Os02g0778400 – UMP-CMP kinase 4 in Oryza sativa [Q6K7H2]

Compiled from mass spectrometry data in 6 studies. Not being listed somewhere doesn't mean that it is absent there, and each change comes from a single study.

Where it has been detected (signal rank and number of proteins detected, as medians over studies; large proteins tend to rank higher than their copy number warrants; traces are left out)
* leaf (Oryza sativa with Magnaporthe oryzae) | rank 450 of 2300 (1 study)
* seed | rank 780 of 6000 (1 study)
* cultured cells | rank 990 of 1900 (1 study)
* leaf | rank 2000 of 6800 (4 studies, 380 to 4000)
* shoot (Oryza sativa with Rhizoctonia solani) | rank 2300 of 4300 (1 study)
* shoot | rank 2400 of 4300 (1 study)